TRPM8 channel associated factor 2C (Tcaf2c) in Rattus norvegicus

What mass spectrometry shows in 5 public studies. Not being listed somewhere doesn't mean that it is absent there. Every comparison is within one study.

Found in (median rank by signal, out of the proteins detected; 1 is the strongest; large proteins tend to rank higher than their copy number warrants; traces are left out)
• prostate — #910 of 3900 (1 study)
• glomerulus — #2900 of 6200 (1 study)
• NR8383 cells — #3200 of 6000 (1 study)
• kidney tubules — #3500 of 5900 (1 study)
• bone marrow mesenchymal stromal cells — #4200 of 7300 (1 study)

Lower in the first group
• spontaneously hypertensive vs normotensive Wistar Kyoto rats at 30 weeks, in cerebral arteries of spontaneously hypertensive rats vs cerebral arteries of Wistar Kyoto rats: 1.8-fold (n=4)